Title: Homo sapiens DIABLO (Diablo IAP-binding mitochondrial protein) (entries 1 to 226 of 905)

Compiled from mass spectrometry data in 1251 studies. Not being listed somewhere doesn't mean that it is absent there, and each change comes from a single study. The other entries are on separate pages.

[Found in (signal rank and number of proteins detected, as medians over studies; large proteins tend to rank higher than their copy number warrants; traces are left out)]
- interventricular septum; rank 160 of 5400 (1 study)
- CD8+ CAR-T cells; rank 200 of 6400 (1 study)
- right ventricle myocardium; rank 140 of 2600 (1 study)
- 2-cell embryo; rank 290 of 6100 (1 study)
- hepatocyte-like cells; rank 240 of 3300 (1 study)
- colon goblet cells; rank 340 of 6800 (1 study)
- KM12SM cells; rank 340 of 6700 (1 study)
- KM12C cells; rank 350 of 6800 (1 study)
- transplanted colon organoids; rank 300 of 4700 (1 study)
- left ventricle myocardium; rank 240 of 2700 (3 studies, 58 to 890)
- DKFZ-BT66 cells; rank 380 of 5700 (1 study)
- germinal vesicle oocytes; rank 420 of 6000 (1 study)
- occipital artery; rank 360 of 4200 (1 study)
- pancreatic cancer cell lines; rank 340 of 3500 (1 study)
- patient-derived tumoroids; rank 480 of 6600 (1 study)
- prostate cancer organoids; rank 520 of 7100 (1 study)
- temporal artery; rank 400 of 4200 (1 study)
- iPSC-derived skeletal muscle cells; rank 230 of 1200 (1 study)
- 1411H cells; rank 320 of 2100 (1 study)
- iPSC-derived dopaminergic neurons; rank 670 of 8800 (1 study)
- LN-229 cells; rank 390 of 2900 (1 study)
- KCNR cells; rank 700 of 8700 (1 study)
- MAST109 cells; rank 710 of 8700 (1 study)
- hepatic progenitor cells; rank 440 of 3400 (1 study)
- chorionic villus; rank 200 of 680 (1 study)
- AC16 cells; rank 620 of 6500 (2 studies, 550 to 700)
- hematopoietic stem cells; rank 470 of 3500 (1 study)
- HMC3 cells; rank 720 of 8100 (2 studies, 540 to 900)
- Mast97 cells; rank 790 of 8700 (1 study)
- PNT1A cells; rank 620 of 5300 (1 study)
- DKFZ-BT40 cells; rank 640 of 5600 (1 study)
- telencephalic organoids; rank 660 of 5900 (1 study)
- neural stem cells; rank 790 of 8400 (2 studies, 670 to 910)
- SU-DIPGXIII cells; rank 440 of 2600 (1 study)
- gingival epithelial cells; rank 310 of 1100 (1 study)
- ERα-CALUX cells; rank 650 of 4700 (1 study)
- skin tumor; rank 760 of 6500 (1 study)
- lymphoma cell lines; rank 920 of 9100 (1 study)
- MFM223 and MDA-MB-231 cells; rank 800 of 6900 (1 study)
- adrenal gland; rank 760 of 6300 (3 studies, 630 to 1500)
- Flp-In T-REx 293 cells; rank 900 of 8300 (1 study)
- VCaP cells; rank 790 of 6300 (2 studies, 410 to 1200)
- SK-N-BE(2) cells; rank 830 of 6600 (2 studies, 520 to 1100)
- LGG275 astrocytoma cells; rank 740 of 5300 (1 study)
- imBMEP-A cells; rank 620 of 3500 (1 study)
- sperm; rank 670 of 4000 (7 studies, 420 to 1500)
- teratoma; rank 620 of 3400 (1 study)
- AGS cells; rank 770 of 5300 (3 studies, 510 to 820)
- mobilized peripheral blood CD34+ cells; rank 990 of 8300 (1 study)
- HCT-15 cells; rank 840 of 5900 (2 studies, 420 to 1300)
- head and neck squamous cell carcinoma tumor; rank 1100 of 9200 (1 study)
- iPSC-derived cardiomyocytes; rank 860 of 6000 (7 studies, 650 to 3600)
- Ewing sarcoma cells; rank 970 of 7300 (1 study)
- breast tumor; rank 740 of 4100 (7 studies, 570 to 1400)
- SF188 cells; rank 610 of 2800 (1 study)
- Flp-In 293 cells; rank 1000 of 7700 (1 study)
- T47D cells; rank 710 of 3800 (7 studies, 450 to 1600)
- primary hepatocytes; rank 870 of 5400 (2 studies, 800 to 930)
- induced hepatocytes; rank 910 of 5900 (1 study)
- colorectal adenoma; rank 860 of 5200 (2 studies, 790 to 930)
- colon organoids; rank 830 of 4800 (2 studies, 430 to 1200)
- leukemic stem/progenitor cells; rank 1100 of 7800 (1 study)
- T-REx-293 cells; rank 1000 of 7100 (2 studies, 730 to 1300)
- A2780 cells; rank 1100 of 7300 (3 studies, 780 to 1900)
- EBC-1 cells; rank 870 of 5000 (2 studies, 840 to 900)
- rectal cancer; rank 780 of 4000 (1 study)
- CD4+ T cells; rank 1100 of 7700 (3 studies, 540 to 3100)
- substantia nigra; rank 890 of 5000 (2 studies, 660 to 1100)
- neurons; rank 960 of 5800 (1 study)
- A375R cells; rank 950 of 5600 (1 study)
- melanoma; rank 1100 of 7300 (3 studies, 900 to 1700)
- Purkinje cells; rank 740 of 3400 (1 study)
- CD4+ CAR-T cells; rank 910 of 5100 (1 study)
- 143B cells; rank 860 of 4500 (1 study)
- lung airway cells; rank 490 of 1500 (1 study)
- CHME3 cells; rank 790 of 3800 (1 study)
- neural progenitor cells; rank 980 of 5700 (5 studies, 820 to 1400)
- endometrium; rank 820 of 4000 (1 study)
- double-positive cells; rank 990 of 5800 (1 study)
- OVCAR-3 cells; rank 1100 of 7300 (3 studies, 670 to 1100)
- patient-derived glioblastoma cells; rank 830 of 4100 (1 study)
- HEK293 Flp-In cells; rank 1200 of 8400 (1 study)
- HCC1937 cells; rank 840 of 4100 (1 study)
- neuroblastoma cells; rank 690 of 2700 (2 studies, 130 to 1200)
- MKL-1 cells (Homo sapiens with Merkel cell polyomavirus); rank 840 of 3900 (1 study)
- A549 cells (Homo sapiens with Influenza A virus); rank 1100 of 7100 (4 studies, 690 to 1200)
- HEK293A cells; rank 900 of 4400 (1 study)
- H1944 cells; rank 710 of 2700 (1 study)
- SKOV3-IP1 cells; rank 1100 of 6300 (1 study)
- Merkel cell carcinoma xenograft tumor (Homo sapiens with Mus musculus); rank 1400 of 11000 (1 study)
- enteroids; rank 1100 of 6300 (1 study)
- SK-HEP-1 cells; rank 830 of 3600 (1 study)
- RH36 cells; rank 900 of 4300 (1 study)
- H1299 cells; rank 1200 of 7300 (3 studies, 1000 to 1700)
- RD cells; rank 1200 of 7700 (2 studies, 980 to 1500)
- pancreatic neuroendocrine neoplasm; rank 1200 of 7000 (1 study)
- LS180 cells; rank 1500 of 11000 (1 study)
- BT-474 cells; rank 1100 of 6100 (3 studies, 810 to 2100)
- SK-MEL-28 cells; rank 1200 of 7000 (2 studies, 770 to 1600)
- heart; rank 740 of 2800 (5 studies, 310 to 2100)
- paraganglioma; rank 830 of 3500 (1 study)
- blastocyst; rank 1100 of 5800 (1 study)
- iPSC-derived midbrain dopaminergic neurons; rank 1200 of 6800 (2 studies, 1100 to 1300)
- brain; rank 980 of 4700 (5 studies, 920 to 1600)
- myocardium; rank 760 of 2800 (1 study)
- left ventricle; rank 1000 of 5000 (5 studies, 840 to 1600)
- HEL cells; rank 1100 of 5500 (1 study)
- BEAS-2B cells; rank 1000 of 5200 (2 studies, 860 to 1200)
- JHOC-5 cells; rank 1200 of 6900 (2 studies, 790 to 1600)
- differentiated neurons; rank 820 of 3200 (1 study)
- OV231 cells; rank 1200 of 7200 (1 study)
- JeKo-1 cells; rank 1100 of 5500 (1 study)
- C3A cells; rank 860 of 3400 (1 study)
- pancreatic cancer cells; rank 1200 of 6300 (3 studies, 120 to 1500)
- prostate; rank 1000 of 4700 (2 studies, 720 to 1300)
- BT12 cells; rank 720 of 2400 (1 study)
- NCI-H23 cells; rank 1100 of 5400 (2 studies, 1000 to 1100)
- differentiated neural progenitor cells; rank 1100 of 5900 (1 study)
- iPSC-derived podocytes; rank 870 of 3400 (1 study)
- intestinal epithelial cell monolayers; rank 1100 of 5500 (1 study)
- OMM2.5 cells; rank 870 of 3400 (1 study)
- hepatic stellate cells; rank 1200 of 6400 (1 study)
- skeletal muscle; rank 810 of 2800 (10 studies, middle half 600 to 1400)
- prostate tumor orthograft (Homo sapiens with Mus musculus); rank 820 of 3000 (1 study)
- LNCaP cells; rank 1200 of 6000 (7 studies, 640 to 4000)
- NT2 cells; rank 1200 of 6100 (2 studies, 980 to 1400)
- AML blasts; rank 1200 of 5800 (2 studies, 890 to 1400)
- DAOY cells; rank 1200 of 5900 (2 studies, 950 to 1400)
- iPSC-derived macrophages; rank 1200 of 6400 (2 studies, 770 to 1700)
- acute myeloid leukemia cells; rank 1000 of 4300 (1 study)
- memory T cells; rank 1100 of 5500 (1 study)
- left atrium; rank 1100 of 5300 (1 study)
- MDA-MB-415 cells; rank 980 of 4000 (1 study)
- HSC-6 cells; rank 880 of 3200 (1 study)
- HMy2.C1R cells; rank 1400 of 7700 (1 study)
- hTERT RPE-1 cells; rank 1300 of 7100 (3 studies, 1200 to 3700)
- honeycomb cyst airway; rank 920 of 3500 (1 study)
- frontal lobe; rank 840 of 3000 (1 study)
- RERF-LC-KJ cells; rank 880 of 3300 (1 study)
- IMR-32 cells; rank 870 of 3200 (1 study)
- iPSC-derived microglia; rank 1300 of 6500 (3 studies, 740 to 3400)
- bone marrow leukemic blasts; rank 740 of 2200 (1 study)
- pancreatic β-like cell spheroids; rank 770 of 2400 (1 study)
- skin mast cells; rank 850 of 2900 (1 study)
- peripheral blood AML blasts; rank 1200 of 5500 (1 study)
- peripheral blood leukemia cells; rank 1200 of 5600 (3 studies, 1100 to 1300)
- hepatocyte spheroids; rank 900 of 3200 (3 studies, 260 to 1100)
- DU145 cells; rank 1300 of 6200 (2 studies, 1200 to 1300)
- ABC-1 cells; rank 920 of 3300 (1 study)
- SH-SY5Y cells; rank 1400 of 7100 (13 studies, middle half 770 to 1700)
- U251 cells; rank 1200 of 5400 (3 studies, 1000 to 2000)
- jejunal enterocytes; rank 1300 of 6200 (1 study)
- OPM-2 cells; rank 1500 of 8100 (1 study)
- hCMEC/D3 cells; rank 1200 of 5500 (2 studies, 890 to 1500)
- HEK293T cells (Homo sapiens with Severe acute respiratory syndrome coronavirus 2); rank 1200 of 5200 (1 study)
- iPSC-derived cardiac cells; rank 1400 of 6800 (1 study)
- umbilical cord blood; rank 760 of 2200 (1 study)
- adipose tissue mast cells; rank 890 of 3000 (1 study)
- heart left ventricle; rank 1100 of 4300 (4 studies, 630 to 1800)
- HUVEC; rank 1300 of 6500 (5 studies, 900 to 2500)
- HepaRG cells; rank 770 of 2200 (3 studies, 710 to 810)
- colorectal cancer organoids; rank 1100 of 4600 (4 studies, 640 to 1800)
- 22Rv1 cells; rank 1200 of 5200 (7 studies, 430 to 2200)
- pluripotent stem cells; rank 1200 of 5600 (1 study)
- MEG-01 cells; rank 1400 of 7300 (2 studies, 1100 to 1800)
- KYSE-270 cells; rank 1500 of 8300 (1 study)
- Huh7 cells; rank 1400 of 7200 (11 studies, middle half 1200 to 1900)
- AML cells; rank 1300 of 6000 (3 studies, 970 to 3000)
- iPSC-derived neurons; rank 1400 of 6600 (5 studies, 910 to 1700)
- duodenum; rank 610 of 1300 (2 studies, 460 to 770)
- LPS141 cells; rank 1400 of 6600 (1 study)
- endothelial colony forming cells; rank 1500 of 8300 (1 study)
- LUHMES cells; rank 1200 of 4700 (2 studies, 1100 to 1200)
- MDA-MB-436 cells; rank 680 of 1600 (1 study)
- ovary; rank 1000 of 3600 (2 studies, 820 to 1200)
- jejunal enteroids; rank 1400 of 6700 (1 study)
- pancreatic duct-like organoids; rank 1200 of 5200 (2 studies, 1100 to 1300)
- U-87 MG cells; rank 1500 of 7400 (3 studies, 910 to 1500)
- LP-1 cells; rank 1500 of 8100 (1 study)
- granulosa cells; rank 1100 of 4000 (4 studies, 660 to 1900)
- chronic lymphocytic leukemia cells; rank 1000 of 3600 (2 studies)
- jejunal mucosa; rank 1400 of 6400 (1 study)
- ovarian tumor; rank 1500 of 7300 (3 studies, 1200 to 1500)
- SK-N-BE(2) cells (Homo sapiens with Human alphaherpesvirus 3); rank 1300 of 5600 (1 study)
- THP-1 macrophages; rank 1300 of 5500 (7 studies, 700 to 4900)
- naive T cells; rank 1300 of 5400 (1 study)
- WaGa cells (Homo sapiens with Merkel cell polyomavirus); rank 1100 of 4200 (1 study)
- BT40 cells; rank 1200 of 4600 (1 study)
- TT cells; rank 1500 of 8100 (1 study)
- liver sinusoidal endothelial cells; rank 1400 of 6800 (1 study)
- intrahepatic cholangiocarcinoma cell lines; rank 890 of 2700 (1 study)
- esophageal epithelium; rank 860 of 2500 (1 study)
- HepAD38 cells; rank 1100 of 4400 (1 study)
- glioblastoma primary cells; rank 970 of 3200 (1 study)
- OCI-AML3 cells; rank 1100 of 4300 (3 studies, 280 to 2500)
- glioblastoma stem cells; rank 940 of 2900 (2 studies, 660 to 1200)
- bone marrow plasma cells; rank 1200 of 4900 (2 studies, 880 to 1600)
- platelets; rank 1000 of 3300 (4 studies, 740 to 1800)
- umbilical vein endothelial cells; rank 1300 of 5400 (5 studies, 1100 to 2900)
- A549 cells (Homo sapiens with Influenza B virus); rank 1300 of 5300 (1 study)
- HSMM-C3 cells; rank 1100 of 4100 (1 study)
- PC-3 cells; rank 1300 of 5800 (10 studies, middle half 850 to 1700)
- oocytes; rank 770 of 1900 (1 study)
- A549 cells; rank 1400 of 6300 (27 studies, middle half 950 to 1900)
- pancreatic stellate cells; rank 1100 of 4200 (1 study)
- Huh7 xenograft tumor (Homo sapiens with Mus musculus); rank 1200 of 4400 (1 study)
- KURAMOCHI cells; rank 1300 of 5100 (1 study)
- kidney; rank 970 of 3000 (9 studies, middle half 760 to 1100)
- vertebra bone marrow; rank 1300 of 5400 (1 study)
- muscle-tendon tissue; rank 980 of 3000 (1 study)
- PeTa cells; rank 1100 of 3700 (1 study)
- COR-L24 cells; rank 1700 of 8500 (1 study)
- placenta; rank 720 of 1600 (3 studies, 710 to 730)
- iPSC-derived cardiomyocyte differentiation culture; rank 1200 of 4400 (1 study)
- AMO-1 cells; rank 1300 of 5300 (1 study)
- H460 cells; rank 1200 of 4800 (2 studies, 1100 to 1400)
- iPSC-derived astrocytes (Homo sapiens with JC polyomavirus); rank 1600 of 7600 (1 study)
- retinal pigment epithelium; rank 1500 of 7100 (1 study)
- thyroid gland; rank 1100 of 4000 (3 studies, 780 to 1200)
- SW480 cells; rank 1500 of 6900 (7 studies, 500 to 3300)
- PEO1 cells; rank 1400 of 6300 (1 study)
- SK-N-SH cells; rank 1000 of 3300 (1 study)
- bone marrow mesenchymal stem cells; rank 1100 of 4000 (3 studies, 640 to 3600)
- A549 cells (Homo sapiens with Human adenovirus C serotype 5); rank 1400 of 5600 (1 study)
- dermal fibroblasts; rank 1300 of 5400 (6 studies, 1000 to 2000)
- peripheral blood leukocytes; rank 1200 of 4100 (1 study)